## Ribosomal RNA small subunit methyltransferase NEP1 (EMG1) in Homo sapiens [Q92979] (entries 1 to 269 of 808)

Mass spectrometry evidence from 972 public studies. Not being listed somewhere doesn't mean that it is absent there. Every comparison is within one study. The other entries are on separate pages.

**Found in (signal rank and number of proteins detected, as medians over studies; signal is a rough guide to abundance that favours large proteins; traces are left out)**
OV231 cells	no. 190 of 7200 (1 study)
PEO1 cells	no. 260 of 6300 (1 study)
OV81.2 cells	no. 300 of 7200 (1 study)
Flp-In T-REx 293 cells	no. 340 of 8300 (1 study)
HMC3 cells	no. 540 of 8100 (2 studies, 520 to 560)
PSN1 cells	no. 590 of 8900 (1 study)
LPS141 cells	no. 520 of 6600 (1 study)
HSC-6 cells	no. 410 of 3200 (1 study)
NCI-H23 cells	no. 580 of 5400 (2 studies, 280 to 870)
QBI-293 cells	no. 690 of 7000 (1 study)
HEK293 Flp-In cells	no. 770 of 8400 (1 study)
trophectoderm-like cells	no. 780 of 8600 (1 study)
Flp-In 293 cells	no. 740 of 7700 (1 study)
colon cancer cells	no. 680 of 6100 (1 study)
KYSE-270 cells	no. 800 of 8300 (1 study)
A2780 cells	no. 770 of 7300 (3 studies, 610 to 950)
NT2 cells	no. 800 of 6100 (2 studies, 440 to 1200)
H1299 cells	no. 870 of 7300 (3 studies, 800 to 3800)
LP-1 cells	no. 930 of 8100 (1 study)
OVCAR-3 cells	no. 1000 of 8700 (2 studies, 430 to 1600)
EGI-1 cells	no. 820 of 5800 (1 study)
2102Ep cells	no. 620 of 3200 (1 study)
OPM-2 cells	no. 990 of 8100 (1 study)
SCC-25 cells	no. 630 of 3300 (1 study)
LS1034 cells	no. 1000 of 7900 (1 study)
pluripotent stem cells	no. 860 of 5600 (1 study)
MEG-01 cells	no. 1000 of 7300 (2 studies, 710 to 1300)
Panc 10.05 cells	no. 870 of 5500 (1 study)
CD4+ CAR-T cells	no. 840 of 5100 (1 study)
1411H cells	no. 540 of 2100 (1 study)
SU.86.86 cells	no. 1100 of 7900 (1 study)
NT2-D1 cells	no. 840 of 4800 (1 study)
JHOC-5 cells	no. 1000 of 6900 (2 studies, 940 to 1100)
MDA-MB-435 cells	no. 550 of 2000 (1 study)
LN-229 cells	no. 660 of 2900 (1 study)
H441 cells	no. 1100 of 7600 (3 studies, 1000 to 1400)
CD8+ CAR-T cells	no. 1000 of 6400 (1 study)
BE(2)-C cells	no. 930 of 5400 (2 studies, 850 to 1000)
AMO-1 cells	no. 920 of 5300 (1 study)
NCI-H292 cells	no. 990 of 6000 (1 study)
MelJuSo cells	no. 910 of 5000 (2 studies, 800 to 1000)
EA.hy926 cells	no. 1200 of 7900 (2 studies, 940 to 1400)
T-REx-293 cells	no. 1100 of 7100 (2 studies, 650 to 1600)
RD cells	no. 1200 of 7700 (2 studies, 1100 to 1200)
H460 cells	no. 920 of 4800 (2 studies, 660 to 1200)
1321N1 cells	no. 1400 of 11000 (1 study)
NCI-H660 cells	no. 1300 of 9500 (1 study)
BLM cells	no. 1200 of 7700 (1 study)
SK-MEL-2 cells	no. 1100 of 6600 (1 study)
SW1463 cells	no. 1300 of 8600 (1 study)
pancreatic cancer cells	no. 1100 of 6300 (3 studies, 820 to 1300)
prostate cancer cells	no. 1200 of 8400 (2 studies, 1200 to 1300)
KM12 cells	no. 1000 of 5500 (2 studies, 330 to 1700)
VM-Cub-1 cells	no. 670 of 2400 (1 study)
A549 cells (Homo sapiens with Influenza B virus)	no. 1000 of 5300 (1 study)
KM12L4a cells	no. 1000 of 5600 (1 study)
imBMEP-A cells	no. 820 of 3500 (1 study)
RT-112 cells	no. 710 of 2600 (2 studies, 170 to 1200)
A375 cells	no. 1100 of 5900 (14 studies, middle half 920 to 1300)
cervical squamous cell carcinoma cells	no. 1100 of 6300 (1 study)
ES-2 cells	no. 1000 of 4800 (1 study)
ChiPS4 cells	no. 900 of 3900 (1 study)
D283 Med cells	no. 1400 of 9600 (1 study)
MFM223 and MDA-MB-231 cells	no. 1200 of 6900 (1 study)
MD55A3 cells	no. 1300 of 7700 (1 study)
CuFi-5 cells	no. 890 of 3700 (1 study)
HepG2 cells	no. 1200 of 6200 (19 studies, middle half 890 to 1500)
JeKo-1 cells	no. 1100 of 5500 (1 study)
HCT116 cells	no. 1100 of 5300 (33 studies, middle half 850 to 1400)
HEK293 cells	no. 1200 of 5900 (49 studies, middle half 980 to 1500)
mobilized peripheral blood CD34+ cells	no. 1400 of 8300 (1 study)
iPSC-derived endothelial cells	no. 1200 of 6700 (1 study)
TIG-3 cells	no. 1200 of 6700 (1 study)
MOLM-13 cells	no. 1100 of 4800 (4 studies, 640 to 2200)
Huh7 cells	no. 1300 of 7300 (10 studies, middle half 1100 to 2000)
RKO cells	no. 1100 of 5200 (9 studies, middle half 1000 to 1600)
cultured cancer cells	no. 1400 of 8300 (1 study)
AC16 cells	no. 1200 of 6500 (2 studies, 1100 to 1400)
CD4+ T cells	no. 1400 of 7700 (3 studies, 280 to 1500)
SK-MEL-147 cells	no. 1400 of 8000 (1 study)
A1847 cells	no. 1000 of 4400 (1 study)
induced pluripotent stem cells	no. 1300 of 7000 (20 studies, middle half 950 to 1800)
cancer cell lines	no. 1300 of 6900 (2 studies, 1200 to 1400)
HEK293T cells (Homo sapiens with Severe acute respiratory syndrome coronavirus 2)	no. 1100 of 5200 (1 study)
hTERT RPE-1 cells	no. 1300 of 7100 (3 studies, 910 to 3400)
HMy2.C1R cells	no. 1400 of 7700 (1 study)
brain endothelial cells	no. 1500 of 8500 (1 study)
SW480 cells	no. 1300 of 6700 (8 studies, middle half 1100 to 1400)
A431 cells	no. 1300 of 6200 (4 studies, 830 to 1900)
CHP-212 cells	no. 700 of 1900 (1 study)
MIA PaCa-2 cells	no. 1200 of 5200 (12 studies, middle half 970 to 1300)
SW620 cells	no. 1300 of 6500 (5 studies, 770 to 1900)
RD cells (Homo sapiens with Enterovirus A71)	no. 840 of 2600 (1 study)
Panc-1 cells	no. 1300 of 6600 (5 studies, 1100 to 1900)
cholangiocytes	no. 1400 of 7500 (1 study)
SF188 cells	no. 870 of 2800 (1 study)
HL-60 cells	no. 1100 of 4600 (6 studies, 550 to 1800)
HT-1080 cells	no. 1200 of 5000 (5 studies, 1200 to 1800)
SW1710 cells	no. 840 of 2500 (1 study)
N/TERT keratinocytes	no. 1200 of 4700 (1 study)
LS174T cells	no. 1200 of 4700 (2 studies, 1000 to 1300)
N/TERT-1 keratinocytes	no. 1400 of 6900 (1 study)
aortic endothelial cells	no. 1600 of 8600 (1 study)
HPAC cells	no. 1300 of 6100 (1 study)
HEK293T cells	no. 1300 of 5600 (38 studies, middle half 1000 to 1700)
neural stem cells	no. 1600 of 8400 (2 studies, 1200 to 1900)
RH36 cells	no. 1100 of 4300 (1 study)
skin tumor	no. 1400 of 6500 (1 study)
AGS cells	no. 1200 of 5300 (3 studies, 1000 to 1300)
HT-29 cells	no. 1500 of 7100 (6 studies, 760 to 2100)
Ewing sarcoma cells	no. 1500 of 7300 (1 study)
MO3.13 cells	no. 860 of 2400 (2 studies, 630 to 1100)
HUVEC	no. 1400 of 6500 (5 studies, 1100 to 2700)
Ramos cells	no. 1200 of 4500 (5 studies, 730 to 2800)
A549 cells (Homo sapiens with Human adenovirus C serotype 5)	no. 1300 of 5600 (1 study)
CHLA-266 cells	no. 940 of 2700 (1 study)
H1792 cells	no. 970 of 2900 (1 study)
HAP1 cells	no. 1500 of 7000 (12 studies, middle half 1100 to 1900)
KM12SM cells	no. 1500 of 6700 (1 study)
UM-UC-3 cells	no. 1200 of 4100 (2 studies, 1000 to 1300)
HEL cells	no. 1300 of 5500 (1 study)
hematopoietic stem cells	no. 1100 of 3500 (1 study)
SCC13 cells	no. 1200 of 4400 (1 study)
1BR3-hTERT cells	no. 1600 of 7400 (1 study)
prostate tumor orthograft (Homo sapiens with Mus musculus)	no. 1000 of 3000 (1 study)
T-ALL cells	no. 1300 of 4800 (2 studies, 670 to 1900)
SK-N-BE(2)-C cells	no. 1300 of 4700 (1 study)
H4 neuroglioma cells	no. 1100 of 3500 (1 study)
SK-N-BE(2) cells	no. 1500 of 6600 (2 studies)
K562 cells	no. 1400 of 5900 (22 studies, middle half 1100 to 1900)
HEK293A cells	no. 1200 of 4400 (1 study)
HBLAK cells	no. 940 of 2400 (1 study)
Jurkat cells	no. 1500 of 5900 (18 studies, middle half 1000 to 1700)
IGROV1 cells	no. 1400 of 5200 (1 study)
tumor pericytes	no. 1400 of 5600 (1 study)
LS180 cells	no. 2000 of 11000 (1 study)
A549 cells (Homo sapiens with Influenza A virus)	no. 1600 of 7100 (4 studies, 1600 to 2600)
DU145 cells	no. 1500 of 6200 (2 studies, 880 to 2200)
AML blasts	no. 1500 of 5800 (2 studies, 760 to 2200)
lung adenocarcinoma cells	no. 1600 of 7100 (2 studies, 430 to 2800)
SK-N-BE(2) cells (Homo sapiens with Human alphaherpesvirus 3)	no. 1500 of 5600 (1 study)
embryonic stem cells	no. 1600 of 7100 (6 studies, 770 to 2700)
CaOV3 cells	no. 1400 of 5000 (1 study)
BxPC-3 cells	no. 1100 of 3400 (2 studies)
SNU-387 cells	no. 1600 of 6300 (2 studies, 1100 to 2000)
Huh7 cells (Homo sapiens with Severe acute respiratory syndrome coronavirus 2)	no. 1500 of 5900 (2 studies, 1100 to 1900)
NCI-H2030 cells	no. 1500 of 5600 (2 studies, 1400 to 1500)
THP-1 cells	no. 1500 of 5500 (14 studies, middle half 950 to 2200)
leukemic stem/progenitor cells	no. 1800 of 7800 (1 study)
MEL202 R625G-DEG cells	no. 1800 of 7900 (1 study)
HUVEC-CS cells	no. 1500 of 5900 (1 study)
mammary xenograft tumor (Homo sapiens with Mus musculus)	no. 1800 of 8100 (1 study)
kidney endothelial cells	no. 1900 of 8500 (1 study)
naive T cells	no. 1500 of 5400 (1 study)
iPSC-derived cardiomyocyte differentiation culture	no. 1300 of 4400 (1 study)
SIG-M5 cells	no. 1600 of 5800 (1 study)
U-87 MG cells	no. 1800 of 7900 (2 studies, 600 to 3000)
MV4-11 cells	no. 1600 of 6300 (6 studies, 1200 to 2400)
lung endothelial cells	no. 1900 of 8500 (1 study)
SK-MEL-28 cells	no. 1700 of 7000 (2 studies, 1100 to 2300)
SCaBER cells	no. 1500 of 5400 (1 study)
PL-21 cells	no. 1600 of 5700 (1 study)
OMM2.3 cells	no. 1200 of 3300 (1 study)
osteosarcoma cells	no. 1800 of 7100 (1 study)
acute myeloid leukemia cells	no. 1400 of 4300 (1 study)
H4 cells	no. 1500 of 5100 (1 study)
neuroblastoma cells	no. 1300 of 3800 (1 study)
293T cells	no. 1500 of 5400 (2 studies, 1200 to 1900)
HepAD38 cells	no. 1400 of 4400 (1 study)
MCF10A cells	no. 1600 of 6000 (8 studies, middle half 1100 to 2100)
LX-2 cells	no. 1800 of 7300 (2 studies, 1500 to 2000)
KG-1 cells	no. 1600 of 6000 (1 study)
AML cells	no. 1600 of 5800 (4 studies, 1200 to 2200)
SK-MEL-239 cells	no. 1500 of 4700 (1 study)
T24 cells	no. 1400 of 4400 (4 studies, 220 to 1600)
SUM159PT cells	no. 1600 of 5600 (5 studies, 380 to 3300)
ACHN cells	no. 1300 of 3400 (1 study)
cardiac endothelial cells	no. 2000 of 8400 (1 study)
PLB-985 cells	no. 1700 of 5900 (1 study)
SNU-C5 cells (Homo sapiens with Escherichia coli)	no. 2100 of 9100 (1 study)
C-28/I2 cells	no. 1300 of 3800 (1 study)
HCCLM3 cells	no. 1600 of 5800 (1 study)
HEL92.1.7 cells	no. 1700 of 5800 (1 study)
293T cells (Homo sapiens with Severe acute respiratory syndrome coronavirus 2)	no. 1900 of 7600 (1 study)
colorectal cancer organoids	no. 1700 of 6300 (2 studies, 1400 to 2000)
MCF-7 cells	no. 1500 of 5000 (27 studies, middle half 1300 to 2000)
BEAS-2B cells	no. 1600 of 5100 (2 studies, 1400 to 1700)
UMRC-2 cells	no. 1100 of 2400 (1 study)
SH-SY5Y cells	no. 1900 of 7500 (13 studies, middle half 1500 to 2200)
umbilical vein endothelial cells	no. 1600 of 5400 (5 studies, 1300 to 2500)
OCI cells	no. 1200 of 2900 (1 study)
U2OS cells	no. 1500 of 4800 (20 studies, middle half 1200 to 1900)
OVCAR-8 cells	no. 1700 of 6000 (3 studies, 1600 to 1800)
Patu-T cells	no. 1200 of 2800 (1 study)
A375R cells	no. 1700 of 5600 (1 study)
patient-derived tumoroids	no. 1800 of 6600 (1 study)
WM-266-4 cells	no. 1100 of 2500 (1 study)
Calu-3 cells	no. 1900 of 7400 (2 studies, 1800 to 2100)
NCH82 cells	no. 1100 of 2600 (1 study)
VCaP cells	no. 1800 of 6300 (2 studies)
BT12 cells	no. 1100 of 2400 (1 study)
giant cell tumor of bone cells	no. 1900 of 7000 (1 study)
U1 cells (Homo sapiens with Human immunodeficiency virus 1)	no. 1800 of 6400 (1 study)
RPE1 cells	no. 1400 of 3800 (4 studies, 770 to 3000)
ME-1 cells	no. 1700 of 5800 (1 study)
NALM-6 cells	no. 2000 of 8100 (1 study)
OCI-AML2 cells	no. 1600 of 5200 (2 studies, 1300 to 1900)
OCI-AML5 cells	no. 1700 of 5900 (1 study)
choroid plexus organoids	no. 1800 of 6300 (1 study)
SNU-C5 cells	no. 2000 of 8000 (1 study)
aortic smooth muscle cells	no. 1700 of 5300 (1 study)
coronary artery endothelial cells	no. 1600 of 4700 (3 studies, 1500 to 2100)
breast cell lines	no. 1100 of 2300 (1 study)
IMR-32 cells	no. 1300 of 3200 (1 study)
H1944 cells	no. 1200 of 2700 (1 study)
RCC4 cells	no. 1800 of 6300 (1 study)
Ewing sarcoma xenograft tumors (Homo sapiens with Mus musculus)	no. 1700 of 5600 (1 study)
MM.1S cells	no. 1700 of 5600 (8 studies, middle half 1200 to 2100)
luminal progenitor cells	no. 1800 of 5800 (1 study)
LNCaP cells	no. 1800 of 6000 (7 studies, 670 to 3100)
NIH:OVCAR-3 cells	no. 1600 of 4900 (1 study)
neural progenitor cells	no. 2000 of 7300 (3 studies, 1600 to 2100)
iPS cells	no. 1500 of 3800 (4 studies, 1200 to 1700)
Caki-1 cells	no. 1200 of 2800 (2 studies, 1200 to 1300)
GP2d cells	no. 1800 of 6200 (1 study)
HaCaT cells (Homo sapiens with Human alphaherpesvirus 1)	no. 1800 of 5800 (1 study)
liver endothelial cells	no. 2200 of 8400 (1 study)
Calu-3 cells (Homo sapiens with Severe acute respiratory syndrome coronavirus 2)	no. 2000 of 7400 (4 studies, 1600 to 2600)
Caco-2 cells (Homo sapiens with Severe acute respiratory syndrome coronavirus 2)	no. 1700 of 5100 (4 studies, 1100 to 2600)
RPMI-8226 cells	no. 1900 of 6200 (2 studies, 1300 to 2400)
IMR-90 cells	no. 2100 of 7500 (1 study)
A549 cells	no. 1900 of 6300 (26 studies, middle half 1400 to 2600)
HBEC3-KT cells	no. 1600 of 4600 (1 study)
143B cells	no. 1600 of 4500 (1 study)
naive B cells	no. 1400 of 3300 (2 studies, 1100 to 1600)
SW1990 cells	no. 2000 of 7000 (1 study)
glioma stem cells	no. 2000 of 7000 (3 studies, 1200 to 2300)
intrahepatic cholangiocarcinoma cell lines	no. 1300 of 2700 (1 study)
SeAx cells	no. 1400 of 3500 (1 study)
DLD-1 cells	no. 1500 of 3800 (9 studies, middle half 1100 to 1600)
MUTZ-3 cells	no. 1600 of 4200 (1 study)
NCI-H1650 cells	no. 1400 of 3300 (1 study)
Merkel cell carcinoma xenograft tumor (Homo sapiens with Mus musculus)	no. 2600 of 11000 (1 study)
THP-1 macrophages (Homo sapiens with Vaccinia virus)	no. 2100 of 7200 (1 study)
RMG-1 cells	no. 1200 of 2500 (1 study)
HaCaT cells	no. 1600 of 4100 (6 studies, 1100 to 2200)
451Lu cells	no. 1600 of 4000 (1 study)
skeletal muscle myotubes	no. 1400 of 3300 (1 study)
A673 cells	no. 1900 of 5900 (2 studies, 990 to 2800)
AsPC-1 cells	no. 1800 of 5300 (2 studies, 1700 to 2000)
myotubes	no. 1700 of 4800 (1 study)
chronic lymphocytic leukemia cells	no. 1500 of 3800 (3 studies, 840 to 1600)
cardiac organoids	no. 2000 of 6600 (1 study)
CD34+ hematopoietic stem/progenitor cells	no. 2100 of 7000 (1 study)
ECRF24 cells	no. 1500 of 3300 (1 study)
endothelial cells	no. 1700 of 4300 (1 study)
lymphoma cell lines	no. 2400 of 9100 (1 study)
gastric cancer cell lines	no. 2200 of 7500 (1 study)
TT cells	no. 2300 of 8100 (1 study)
MDA-MB-231 cells	no. 1800 of 4700 (29 studies, middle half 1500 to 2200)
OCI-AML3 cells	no. 1700 of 4300 (3 studies, 1100 to 1900)
dermal fibroblasts	no. 2000 of 6200 (4 studies, 1100 to 2700)
DKFZ-BT40 cells	no. 1900 of 5600 (1 study)
LN-18 cells	no. 1200 of 2300 (1 study)
SUIT-2 cells	no. 1200 of 2100 (1 study)
A549-ACE2 cells	no. 2000 of 5700 (3 studies, 1400 to 2100)
B-ALL cells	no. 1100 of 1800 (1 study)
H1975 cells	no. 1400 of 3000 (1 study)
ovarian clear cell carcinoma cells	no. 2000 of 6100 (1 study)